Title: BRI3BP BRI3-binding protein in Homo sapiens [Q8WY22] (entries 1 to 256 of 512)

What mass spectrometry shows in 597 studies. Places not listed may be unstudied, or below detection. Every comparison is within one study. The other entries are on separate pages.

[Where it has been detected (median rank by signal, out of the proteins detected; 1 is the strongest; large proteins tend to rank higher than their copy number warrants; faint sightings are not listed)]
  SW1463 cells | rank 640 of 8600 (1 study)
  duodenum | rank 340 of 1200 (1 study)
  HMy2.C1R cells | rank 930 of 7700 (1 study)
  LS174T cells | rank 920 of 6000 (1 study)
  RCC4 cells | rank 950 of 6300 (1 study)
  bone marrow | rank 750 of 3800 (2 studies, 670 to 830)
  CD4+ CAR-T cells | rank 870 of 5100 (1 study)
  jejunal enteroids | rank 1100 of 6700 (1 study)
  pelvis | rank 1000 of 5400 (1 study)
  Purkinje cells | rank 810 of 3400 (1 study)
  intestinal organoid monolayers (Homo sapiens with microbial community) | rank 1100 of 6300 (1 study)
  vertebra | rank 1100 of 5700 (1 study)
  Merkel cell carcinoma xenograft tumor (Homo sapiens with Mus musculus) | rank 1500 of 11000 (1 study)
  colon goblet cells | rank 1200 of 6800 (1 study)
  cerebellum | rank 850 of 3300 (2 studies, 790 to 920)
  transplanted colon organoids | rank 1000 of 4700 (1 study)
  H460 cells | rank 850 of 3000 (1 study)
  ML-2 cells | rank 1200 of 5800 (1 study)
  KM12 cells | rank 1400 of 6700 (1 study)
  pelvis bone marrow | rank 1200 of 5500 (1 study)
  perirhinal cortex | rank 1200 of 4900 (1 study)
  bile duct | rank 1100 of 4600 (1 study)
  MCF10A cells | rank 1500 of 7300 (4 studies, 970 to 4000)
  HPAF-II cells | rank 750 of 1900 (1 study)
  AML cells | rank 1300 of 5400 (2 studies, 650 to 1900)
  Ramos cells | rank 1300 of 5400 (4 studies, 640 to 3800)
  B-ALL cells | rank 740 of 1800 (1 study)
  H1944 cells | rank 910 of 2700 (1 study)
  HaCaT cells | rank 1600 of 8400 (3 studies, 1300 to 4500)
  CD4+ T cells | rank 1600 of 7700 (2 studies, 820 to 2300)
  alveoli | rank 670 of 1400 (1 study)
  rectal cancer | rank 1100 of 4000 (1 study)
  tonsil | rank 1300 of 5000 (1 study)
  entorhinal cortex | rank 1300 of 4800 (1 study)
  Calu-3 cells | rank 1600 of 7400 (2 studies, 920 to 2300)
  SupT1 cells | rank 900 of 2300 (1 study)
  lymphoma cell lines | rank 1800 of 9100 (1 study)
  MV4-11 cells | rank 1500 of 6300 (6 studies, 870 to 2800)
  T-REx-293 cells | rank 1600 of 7100 (2 studies, 980 to 2200)
  HEL cells | rank 1400 of 5500 (1 study)
  BLM cells | rank 1700 of 7700 (1 study)
  CA1 region of hippocampus | rank 1400 of 5300 (1 study)
  22Rv1 cells | rank 1500 of 5600 (6 studies, 250 to 3100)
  CD8+ CAR-T cells | rank 1600 of 6400 (1 study)
  leukemic stem/progenitor cells | rank 1700 of 7800 (1 study)
  HL-60 cells | rank 1500 of 5500 (2 studies, 1300 to 1600)
  Calu-3 cells (Homo sapiens with Severe acute respiratory syndrome coronavirus 2) | rank 1700 of 7400 (4 studies, 710 to 3900)
  patient-derived tumoroids | rank 1600 of 6600 (1 study)
  small airway | rank 1000 of 2600 (1 study)
  skull | rank 1400 of 4200 (2 studies, 1000 to 1700)
  SK-N-BE(2) cells | rank 1800 of 7600 (1 study)
  T47D cells | rank 1300 of 3800 (5 studies, 1000 to 3500)
  OCI-AML2 cells | rank 1500 of 5200 (2 studies, 1400 to 1700)
  colon organoids | rank 1600 of 5400 (2 studies, 920 to 2200)
  PEO1 cells | rank 1700 of 6300 (1 study)
  vertebra bone marrow | rank 1600 of 5400 (1 study)
  H441 cells | rank 1900 of 7700 (2 studies, 1600 to 2300)
  HEK293 cells | rank 1900 of 7100 (24 studies, middle half 1400 to 3100)
  PSN1 cells | rank 2100 of 8900 (1 study)
  CD8+ T cell clones | rank 1200 of 2800 (1 study)
  sperm | rank 1400 of 4000 (5 studies, 740 to 1700)
  3D bone model | rank 1300 of 3300 (1 study)
  OE19 cells | rank 1300 of 3200 (1 study)
  liver metastasis | rank 1900 of 7000 (1 study)
  mammary xenograft tumor (Homo sapiens with Mus musculus) | rank 2100 of 8100 (1 study)
  KM12C cells | rank 1900 of 6800 (1 study)
  Ishikawa cells | rank 1700 of 5400 (2 studies, 1200 to 2200)
  OE33 cells | rank 1600 of 4600 (2 studies, 980 to 2100)
  N/TERT-1 keratinocytes | rank 1900 of 6900 (1 study)
  cultured cancer cells | rank 2100 of 8300 (1 study)
  A375R cells | rank 1800 of 5600 (1 study)
  SK-MEL-147 cells | rank 2100 of 8000 (1 study)
  jejunal enterocytes | rank 1800 of 6200 (1 study)
  Burkitt lymphoma tumor | rank 1600 of 4900 (1 study)
  A431 cells | rank 2100 of 7900 (3 studies, 1800 to 4600)
  Jurkat cells | rank 1900 of 6500 (15 studies, middle half 1200 to 3500)
  NUGC-4 cells | rank 1200 of 2300 (1 study)
  blood neutrophils | rank 1400 of 3500 (10 studies, middle half 1100 to 1600)
  HepAD38 cells | rank 1600 of 4400 (1 study)
  prostate cancer cells | rank 2200 of 8400 (2 studies, 1900 to 2600)
  LNCaP cells | rank 1900 of 6000 (5 studies, 1200 to 2600)
  AML blasts | rank 1900 of 5800 (2 studies, 1600 to 2200)
  blood | rank 1500 of 3400 (1 study)
  colorectal adenoma | rank 2000 of 6300 (2 studies, 1100 to 2900)
  pancreas | rank 1800 of 5400 (2 studies, 1600 to 2100)
  KM12SM cells | rank 2000 of 6700 (1 study)
  glioblastoma stem cells | rank 1400 of 2900 (2 studies, 900 to 1800)
  THP-1 macrophages | rank 1700 of 4800 (6 studies, 1200 to 2400)
  peripheral blood AML blasts | rank 1900 of 5500 (1 study)
  AMO-1 cells | rank 1800 of 5300 (1 study)
  THP-1 cells (Homo sapiens with Mycobacterium marinum) | rank 1400 of 3100 (1 study)
  podocytes | rank 1400 of 2900 (1 study)
  gastric cancer cell lines | rank 2200 of 7500 (1 study)
  pancreatic ductal adenocarcinoma xenograft (Homo sapiens with Mus musculus) | rank 1400 of 2800 (1 study)
  HAP1 cells | rank 2200 of 7300 (6 studies, 1300 to 3200)
  ABC-1 cells | rank 1500 of 3300 (1 study)
  bronchial epithelial cells | rank 1600 of 3700 (1 study)
  JSQ-3 cells | rank 1500 of 3300 (1 study)
  NB4 cells | rank 2000 of 6000 (1 study)
  PC-3 cells | rank 2200 of 6600 (6 studies, 1400 to 4300)
  MCF-7 cells | rank 2100 of 6400 (19 studies, middle half 1500 to 3000)
  intermediate monocytes | rank 1700 of 4100 (1 study)
  NCI-H1975 cells | rank 2400 of 7900 (1 study)
  neutrophils | rank 1500 of 3100 (4 studies, 1100 to 1700)
  glioblastoma primary cells | rank 1500 of 3200 (1 study)
  THP-1 cells | rank 2000 of 5500 (14 studies, middle half 1400 to 2400)
  mobilized peripheral blood CD34+ cells | rank 2500 of 8300 (1 study)
  T cells | rank 1800 of 4200 (6 studies, 540 to 2200)
  OCI-AML5 cells | rank 2100 of 5900 (1 study)
  HT-29 cells | rank 2400 of 7500 (5 studies, 460 to 4100)
  CuFi-5 cells | rank 1700 of 3700 (1 study)
  pancreatic islets | rank 2100 of 5800 (2 studies, 1500 to 2700)
  EOL-1 cells | rank 2100 of 5900 (1 study)
  OV231 cells | rank 2300 of 7200 (1 study)
  hippocampus | rank 2000 of 5300 (1 study)
  microglia | rank 2400 of 7200 (1 study)
  lung tumor | rank 2300 of 6800 (2 studies, 1700 to 2900)
  HepG2 cells | rank 2400 of 7400 (14 studies, middle half 2200 to 3300)
  QH cells | rank 1700 of 3500 (1 study)
  TT cells | rank 2500 of 8100 (1 study)
  MDA-MB-415 cells | rank 1800 of 4000 (1 study)
  EBC-1 cells | rank 2400 of 7100 (1 study)
  NUGC cells | rank 1300 of 2200 (1 study)
  prostate tumor orthograft (Homo sapiens with Mus musculus) | rank 1500 of 3000 (1 study)
  differentiated neural progenitor cells | rank 2200 of 5900 (1 study)
  pancreatic β-like cell spheroids | rank 1400 of 2400 (1 study)
  AGS cells | rank 2100 of 5300 (3 studies, 1800 to 2200)
  bone marrow stromal stem cells | rank 1700 of 3700 (1 study)
  peripheral blood leukemia cells | rank 2200 of 5600 (3 studies, 2000 to 2200)
  monocyte-derived mature dendritic cells (Homo sapiens with Human alphaherpesvirus 1) | rank 1800 of 3900 (1 study)
  monocyte-derived mature dendritic cells (Homo sapiens with Human alphaherpesvirus 2) | rank 1800 of 3900 (1 study)
  HEK293 Flp-In cells | rank 2700 of 8400 (1 study)
  brainstem | rank 1800 of 4000 (1 study)
  Caco-2 cells | rank 2000 of 4900 (4 studies, 1200 to 3600)
  LS1034 cells | rank 2600 of 7900 (1 study)
  SU.86.86 cells | rank 2600 of 7900 (1 study)
  temporal cortex | rank 2100 of 4800 (2 studies, 1700 to 2400)
  PLB-985 cells | rank 2300 of 5900 (1 study)
  A549-ACE2 cells (Homo sapiens with Severe acute respiratory syndrome-related coronavirus) | rank 2300 of 5700 (1 study)
  exocrine pancreas | rank 2300 of 5800 (2 studies, 1800 to 2800)
  MKN cells | rank 1400 of 2200 (1 study)
  cultured breast cell line | rank 2500 of 6900 (1 study)
  monocyte-derived macrophages | rank 2300 of 5800 (5 studies, 1800 to 2600)
  melanoma | rank 2400 of 6100 (2 studies, 1800 to 3000)
  cerebral organoids | rank 2600 of 7300 (2 studies, 2300 to 2900)
  chronic lymphocytic leukemia cells | rank 1900 of 3800 (3 studies, 1700 to 2500)
  T-ALL cells | rank 2700 of 7500 (1 study)
  SCC61 cells | rank 1800 of 3300 (1 study)
  EGI-1 cells | rank 2300 of 5800 (1 study)
  MEG-01 cells | rank 2600 of 7300 (2 studies, 1300 to 4000)
  WaGa cells (Homo sapiens with Merkel cell polyomavirus) | rank 1900 of 4000 (1 study)
  MOLM-13 cells | rank 2700 of 7600 (2 studies, 2400 to 3000)
  NCI-H292 cells | rank 2400 of 6000 (1 study)
  K562 cells | rank 2600 of 7100 (8 studies, middle half 2200 to 3200)
  HCT116 cells | rank 2400 of 5800 (25 studies, middle half 2000 to 3200)
  KG-1a cells | rank 2400 of 6000 (1 study)
  bronchoalveolar lavage fluid | rank 2100 of 4600 (1 study)
  monocyte-derived mature dendritic cells | rank 2000 of 3900 (1 study)
  thoracic aorta | rank 2600 of 6800 (1 study)
  A2780 cells | rank 2600 of 6300 (2 studies, 1700 to 3400)
  PNT1A cells | rank 2400 of 5300 (1 study)
  colon mucosa | rank 2200 of 4600 (2 studies, 2000 to 2300)
  colorectal tumor | rank 2500 of 6100 (3 studies, 2400 to 3100)
  DLD-1 cells | rank 2400 of 5600 (6 studies, 1800 to 4200)
  monocytes | rank 1800 of 3000 (1 study)
  jejunal mucosa | rank 2700 of 6400 (1 study)
  U2OS cells | rank 2600 of 6000 (6 studies, 2300 to 3400)
  MUTZ-3 cells | rank 2200 of 4200 (1 study)
  OKF6/TERT1 cells | rank 2200 of 4100 (1 study)
  KG-1 cells | rank 2600 of 6000 (1 study)
  astrocytes (Homo sapiens with Human immunodeficiency virus 1 with Severe acute respiratory syndrome coronavirus 2) | rank 2500 of 5600 (1 study)
  AsPC-1 cells | rank 2500 of 5300 (2 studies, 2400 to 2600)
  HCT-15 cells | rank 2600 of 5900 (2 studies, 2000 to 3200)
  SW480 cells | rank 2900 of 7400 (6 studies, 1500 to 3900)
  MIA PaCa-2 cells | rank 2900 of 7300 (2 studies, 2400 to 3400)
  colon | rank 2200 of 4400 (3 studies, 2200 to 3400)
  NB1 cells | rank 3100 of 8300 (2 studies, 1900 to 4300)
  OECM-1 cells | rank 2800 of 6700 (1 study)
  pancreatic neuroendocrine neoplasm | rank 2900 of 7000 (1 study)
  OCI-AML3 cells | rank 2300 of 4300 (3 studies, 1800 to 2700)
  LNCaP AI cells | rank 2800 of 6700 (1 study)
  H4 neuroglioma cells | rank 2000 of 3500 (1 study)
  A549 cells (Homo sapiens with Influenza B virus) | rank 2500 of 5300 (1 study)
  LS180 cells | rank 3600 of 11000 (1 study)
  A549 cells | rank 2900 of 7100 (18 studies, middle half 2500 to 3900)
  KYSE-270 cells | rank 3200 of 8300 (1 study)
  COR-L24 cells | rank 3200 of 8500 (1 study)
  brain | rank 2400 of 4700 (3 studies, 1600 to 3400)
  peripheral blood mononuclear cells | rank 2700 of 5900 (3 studies, 2500 to 2900)
  MDA-MB-231 cells | rank 2700 of 5700 (6 studies, 930 to 4300)
  Panc-1 cells | rank 3000 of 7100 (4 studies, 2100 to 4500)
  astrocytes (Homo sapiens with Severe acute respiratory syndrome coronavirus 2) | rank 2700 of 5600 (1 study)
  pancreatic duct-like organoids | rank 2300 of 4200 (1 study)
  prefrontal cortex | rank 3300 of 8500 (1 study)
  enteroids | rank 2800 of 6300 (1 study)
  hepatic stellate cells | rank 2900 of 6400 (1 study)
  cerebral cortex | rank 2700 of 5600 (3 studies, 1000 to 3100)
  AC16 cells | rank 2900 of 6500 (2 studies, 2600 to 3200)
  SW620 cells | rank 3000 of 6800 (3 studies, 1800 to 3400)
  ERα-CALUX cells | rank 2500 of 4700 (1 study)
  SIG-M5 cells | rank 2800 of 5800 (1 study)
  HEK293T cells | rank 2900 of 6400 (19 studies, middle half 2400 to 3500)
  BE(2)-C cells | rank 3100 of 7400 (1 study)
  metastatic pancreatic ductal adenocarcinoma tumor | rank 3100 of 7000 (1 study)
  HCC1937 cells | rank 2400 of 4100 (1 study)
  iPSC-derived macrophages | rank 3000 of 6400 (2 studies, 2500 to 3500)
  premotor cortex | rank 2300 of 3700 (1 study)
  hepatocytes | rank 2600 of 4800 (4 studies, 2300 to 2800)
  A549 cells (Homo sapiens with Influenza A virus) | rank 3100 of 7100 (4 studies, 2300 to 5200)
  skull bone marrow | rank 2500 of 4300 (1 study)
  A549-ACE2 cells (Homo sapiens with Severe acute respiratory syndrome coronavirus 2) | rank 2800 of 5700 (3 studies, 2400 to 3200)
  ME-1 cells | rank 2900 of 5800 (1 study)
  trophectoderm-like cells | rank 3500 of 8600 (1 study)
  A549-ACE2 cells | rank 2900 of 5700 (3 studies, 2200 to 3100)
  neuroepithelial stem cells | rank 2200 of 3200 (1 study)
  craniopharyngioma | rank 2800 of 5300 (1 study)
  prostate cancer organoids | rank 3200 of 7100 (1 study)
  Mono-Mac-6 cells | rank 3000 of 6000 (1 study)
  A673 cells | rank 3000 of 5900 (2 studies, 2800 to 3100)
  iPSC-derived cardiomyocytes | rank 3600 of 8500 (2 studies, 2500 to 4600)
  honeycomb cyst airway | rank 2300 of 3500 (1 study)
  THP-1 cells (Homo sapiens with Semliki Forest virus) | rank 2700 of 4900 (1 study)
  A375 cells | rank 3000 of 6000 (9 studies, middle half 1800 to 3300)
  KM12L4a cells | rank 2900 of 5600 (1 study)
  embryonic stem cells | rank 3200 of 6900 (1 study)
  hepatocyte spheroids | rank 2300 of 3700 (1 study)
  SQ20B cells | rank 2200 of 3200 (1 study)
  head and neck squamous cell carcinoma tumor | rank 3700 of 9200 (1 study)
  PL-21 cells | rank 3000 of 5700 (1 study)
  astrocytes | rank 2900 of 5600 (1 study)
  retinal pigment epithelium | rank 3300 of 7100 (1 study)
  VCaP cells | rank 3300 of 7100 (1 study)
  parietal cortex | rank 2400 of 3700 (1 study)
  CD34+ bone marrow cells | rank 2600 of 4100 (1 study)
  BT-20 cells | rank 3100 of 6000 (2 studies, 1600 to 4600)
  C-28/I2 cells | rank 2500 of 3800 (1 study)
  induced hepatocytes | rank 3100 of 5900 (1 study)
  glioblastoma | rank 3700 of 8300 (2 studies, 2800 to 4600)
  MDA-MB-468 cells | rank 3500 of 7400 (2 studies, 2600 to 4300)
  B cells | rank 2800 of 4900 (2 studies, 880 to 4700)
  intracellular in epithelial cells (Pseudomonas aeruginosa with Homo sapiens) | rank 2600 of 4200 (1 study)
  Kasumi-1 cells | rank 2900 of 5200 (2 studies)
  cortical organoids | rank 3200 of 6100 (1 study)
  Huh7 xenograft tumor (Homo sapiens with Mus musculus) | rank 2700 of 4400 (1 study)
  ileum | rank 2400 of 3500 (1 study)
  exocrine pancreas parenchyma | rank 3200 of 5900 (1 study)
  A549 cells (Homo sapiens with Human adenovirus C serotype 5) | rank 3100 of 5600 (1 study)
  induced pluripotent stem cells | rank 3700 of 7900 (7 studies, 1800 to 5100)
  SKOV3-IP1 cells | rank 3300 of 6300 (1 study)
  occipital cortex | rank 2600 of 3800 (1 study)
  NBL-S cells | rank 2600 of 3900 (1 study)
  SW480 and SW620 cells | rank 2500 of 3700 (1 study)
  Huh7 cells | rank 3700 of 7900 (6 studies, 1400 to 4400)
  SKM-1 cells | rank 3200 of 6000 (1 study)
  A549 cells (Homo sapiens with Severe acute respiratory syndrome coronavirus 2) | rank 3100 of 5500 (2 studies, 1700 to 4500)
  SUM159PT cells | rank 3100 of 5400 (2 studies, 2700 to 3500)